Title: CAR 19:0

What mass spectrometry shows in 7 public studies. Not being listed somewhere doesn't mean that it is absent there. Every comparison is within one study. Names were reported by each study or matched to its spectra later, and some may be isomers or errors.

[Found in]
* left ventricle (Homo sapiens)  2 studies
* epididymal adipose tissue (Mus musculus)  1 study
* liver (Mus musculus)  1 study
* skeletal muscle (Mus musculus)  1 study
* blood serum (Rattus norvegicus)  1 study
* heart (Rattus norvegicus)  1 study
* lung (Rattus norvegicus)  1 study
* liver (Rattus norvegicus)  1 study

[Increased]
* parental P. vranovensis exposure vs parental E. coli HB101 [embryos of Caenorhabditis elegans]: 1.9x (n=2)

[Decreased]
* aged (112 weeks) vs young (8 weeks) [liver of male C57BL/6J mice]: 1.7x (n=5)